Commd4 – COMM domain containing 4 in Rattus norvegicus [A0A0G2K6N9]

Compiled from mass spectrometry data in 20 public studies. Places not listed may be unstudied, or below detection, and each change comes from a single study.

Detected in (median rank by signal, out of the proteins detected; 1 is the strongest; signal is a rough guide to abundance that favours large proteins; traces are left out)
  NR8383 cells [#720 of 6000 (1 study)]
  kidney tubules [#2800 of 5900 (1 study)]
  glomerulus [#3100 of 6200 (1 study)]
  oligodendrocyte precursor cells [#2300 of 3400 (1 study)]
  kidney [#3600 of 7600 (2 studies, 3600 to 3700)]
  liver [#2700 of 4100 (1 study)]
  heart primordium [#3800 of 7200 (1 study)]
  bone marrow mesenchymal stromal cells [#3900 of 7300 (1 study)]
  frontal cortex [#3800 of 6700 (1 study)]
  neurointermediate lobe of pituitary [#4100 of 7400 (2 studies, 4000 to 4100)]
  spinal cord [#4000 of 6900 (2 studies, 3900 to 4000)]
  primitive heart tube [#4100 of 7100 (1 study)]
  hippocampus [#4100 of 6800 (4 studies, 2900 to 4700)]
  right ventricle [#3700 of 5300 (1 study)]
  INS-1E cells [#5200 of 10000 (1 study)]
  heart [#4500 of 6700 (1 study)]

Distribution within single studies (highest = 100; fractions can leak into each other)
  fractions of INS-1E cells: membranes 100, whole 43, nucleus 15, cytoplasm 14

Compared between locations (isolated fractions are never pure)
  Rattus norvegicus INS-1E cells | cytoplasm vs total lysate | 3.8× lower (n=3)
  Rattus norvegicus INS-1E cells | membrane fraction vs total lysate | 1.8× higher (n=3)
  Rattus norvegicus INS-1E cells | nucleus vs total lysate | 3× lower (n=3)